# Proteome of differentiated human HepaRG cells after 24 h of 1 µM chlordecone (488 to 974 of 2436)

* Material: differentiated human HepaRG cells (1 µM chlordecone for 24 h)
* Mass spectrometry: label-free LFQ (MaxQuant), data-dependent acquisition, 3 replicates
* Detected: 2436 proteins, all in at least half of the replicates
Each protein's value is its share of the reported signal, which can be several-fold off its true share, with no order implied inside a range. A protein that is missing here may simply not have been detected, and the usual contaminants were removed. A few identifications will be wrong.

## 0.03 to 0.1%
* AASS
* ACADSB
* ACLY
* ACO1
* ACP1
* ACSL5
* ACTR3
* ADK
* AK1
* AK3
* APEX1
* ARL6IP5
* ATIC
* ATP1B1
* ATP2A2
* ATP5F1EP2/ATP5F1E
* ATP5IF1
* BAAT
* BSG
* BTF3
* C11orf54
* CA2
* CALU
* CAP1
* CAPN1
* CAPZA2
* CAPZB
* CASP8
* CCT4
* CCT6A
* CCT8
* CHCHD3
* CISD1
* COPZ1
* COX6A1
* CPD
* CSRP1
* CTSC
* CYP3A4/CYP3A7
* CYP4F11
* DDOST
* DDX39B
* DHRS7
* DLAT
* DNPH1
* ECI1
* EEF1A2
* EIF3C/EIF3CL
* EIF4H
* ERGIC1
* ETHE1
* FDXR
* FKBP3
* FLNB
* FUS
* GCDH
* GCHFR
* GLUL
* HINT2
* HNRNPH1
* HSD17B12
* HSD17B6
* IDH3A
* IMPDH2
* ISOC2
* ITGB1
* LACTB
* MCCC1
* MMUT
* MPC2
* MTHFD1
* NACA
* NANS
* NAP1L1
* NARS1
* NAXE
* NDUFAB1
* NDUFB5
* NHERF1
* NIT2
* NONO
* NPC2
* NUTF2
* OGDH
* P4HA2
* PA2G4
* PAICS
* PC
* PCCB
* PDXK
* PEPD
* PPL
* PPP2R1A
* PSMA1
* PSMA3
* PSMA6
* PSMA7
* PSMB1
* PSMB2
* PSMB3
* PSMB4
* QDPR
* RAB10
* RAB11B/RAB11A
* RAB5C
* RAB7A
* RAC1/RAC3
* RANBP1
* RCN1
* RDX
* RNH1
* RPL29
* RPL31
* RPL35A
* RPL39P5/RPL39
* RPN2
* RPS29
* RRBP1
* S100A2
* SAA1
* SCARB2
* SCCPDH
* SEC22B
* SERBP1
* SLC25A11
* SRI
* SRP9
* SSB
* STOM
* SURF4
* TCP1
* TIMM13
* TIMM8A
* TKFC
* TLN1
* TMED2
* TMED7
* TMED9
* TXNDC5
* UBE2D3/UBE2D2
* UGT2B15
* UQCRQ
* VCL

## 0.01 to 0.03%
* ABCD3
* ACAD11
* ACOT9
* ACOX1
* ACSL4
* ACSS3
* ACTR1A
* ACTR2
* ADH4
* ADH6
* ADI1
* AK4
* ALAD
* ALCAM
* ALDH5A1
* ALDOC
* ALYREF
* ANXA11
* ANXA8L1
* AP1B1
* AP2B1
* APEH
* APOOL
* ARCN1
* ARF6
* ARHGAP1
* ARL8B
* ARMT1
* ARPC1B
* ARPC2
* ARPC3
* ARPC4
* ARPC5
* ASPH
* ATL3
* ATOX1
* ATP5MC1/ATP5MC2/ATP5MC3
* ATP6V1A
* BAX
* BCAT2
* BCKDHA
* BCKDHB
* BDH2
* CAB39
* CALD1
* CAPN2
* CAPZA1
* CASK
* CBR4
* CBX3
* CD44
* CDC37
* CDV3
* CERS2
* CFL2
* CKAP4
* CLIC4
* CLU
* CLUH
* COASY
* COMT
* COPB1
* COPB2
* COPE
* COPG1
* COQ9
* CPNE3
* CPT2
* CRAT
* CRIP2
* CSTB
* CTNNB1
* CTSA
* CTSZ
* CUTA
* CYB5B
* CYB5R1
* CYP51A1
* DARS1
* DBT
* DDAH1
* DDX1
* DHRS4
* DHRS4L2
* DNAJA1
* DPP3
* DYNLRB1/DYNLRB2
* ECHDC1
* ECI2
* EHD1
* EIF1
* EIF1AX/EIF1AY
* EIF2S1
* EIF2S3/EIF2S3B
* EIF3B
* EIF3D
* EIF3G
* EIF3I
* EIF4A2
* EIF4B
* EIF6
* EPRS1
* ETFDH
* EWSR1
* EZR
* FAHD1
* FAM162A
* FKBP2
* FMO3
* FUBP1
* G3BP1
* GALE
* GALK1
* GARS1
* GART
* GCLC
* GCLM
* GCSH
* GGCT
* GGT5
* GLB1
* GLOD4
* GLYAT
* GNB1
* GNG12
* GPD1
* GPT
* GRPEL1
* GSTA2
* GSTT1
* GSTZ1
* GYS1
* H1-0
* H2BC13/H2BC14/H2BC15/…
* H6PD
* HACD3
* HAGH
* HDLBP
* HEXA
* HEXB
* HIBCH
* HIGD1A
* HLA-C
* HNRNPA3
* HNRNPAB
* HNRNPL
* HNRNPM
* HNRNPUL1
* HPCAL1/HPCA
* HSD17B11
* HSDL2
* HSPA4
* HTATIP2
* HUWE1
* IARS2
* IDH3B
* IDH3G
* IFI30
* IL18
* IQGAP1
* IQGAP2
* KGD4
* KHDRBS1
* KHK
* KHSRP
* KPNB1
* LACTB2
* LAMP1
* LASP1
* LDHD
* LETM1
* LGALS1
* LHPP
* LONP1
* LTA4H
* LYPLA1
* LYPLA2
* MANF
* MAP2
* MAP4
* MCEE
* ME2
* MICOS13
* MLEC
* MPST
* MTTP
* MVP
* MYO1C
* NAPA
* NDRG2
* NDUFA10
* NDUFA13
* NDUFA5
* NDUFA6
* NDUFA8
* NDUFB1
* NDUFB4
* NDUFS1
* NDUFS2
* NDUFS3
* NDUFS7
* NDUFS8
* NDUFV1
* NEDD8
* NSDHL
* NT5DC1
* NUDC
* NUDT5
* OCIAD1
* OCIAD2
* OLA1
* OTUB1
* PABPC4
* PAFAH1B2
* PAPSS2
* PCMT1
* PCNA
* PCYOX1
* PDCD6
* PDCD6IP
* PDLIM5
* PDZK1
* PGLS
* PGM2
* PGRMC2
* PHPT1
* PIK3R1
* PIN1
* PLCXD3
* PLS3
* PNPO
* PON2
* PPP1CB
* PREP
* PRKDC
* PROCR
* PRPS2
* PSMB5
* PSMB6
* PSMB7
* PSMC5
* PSMC6
* PSMD1
* PSMD11
* PSMD2
* PSMD3
* PSMD4
* PTGES2
* PYGB
* PYGL
* QARS1
* RAB11FIP1/RAB11FIP2
* RAB14
* RAB18
* RAB1B
* RAB2A/RAB2B
* RAD23B
* RARS1
* RBM3
* REEP5
* REEP6
* RHOA
* RNPEP
* RPS23
* RTCB
* RTRAF
* RUVBL1
* SAMM50
* SAR1B
* SARS1
* SBDS
* SCO1
* SDF4
* SDHC
* SEC13
* SEC23A
* SEC31A
* SEC61A1
* SEC61B
* SEPTIN11
* SEPTIN2
* SEPTIN7
* SERPINB6
* SFXN1
* SKP1
* SLC25A13
* SLC25A20
* SLC25A24
* SLC3A2
* SLIRP
* SNRPD1
* SNRPD2
* SNRPD3
* SNRPE
* SNRPN/SNRPB
* SPCS2
* SPRYD4
* SPTAN1
* SPTBN1
* SRPRB
* SRSF2
* SRSF7
* SSBP1
* ST13/ST13P5/ST13P4
* STEAP3
* STIP1
* STOML2
* STT3A
* SUB1
* SUCLA2
* SUMF2
* SYNCRIP
* SYNE1
* TACO1
* TAPBP
* TECR
* TFAM
* TMED4
* TMED5
* TMEM205
* TMEM97
* TOMM22
* TOMM40
* TOMM70
* TP53I3
* TPD52L2
* TRAP1
* TRIM28
* TYMP
* U2AF2
* UBE2L3
* UBE2N/UBE2NL
* UBE2V2
* UFM1
* UGGT1
* UGT2A3
* UGT2B4
* VAMP3/VAMP2
* VAPA
* VARS1
* VKORC1
* VPS29
* YBX1
* YWHAH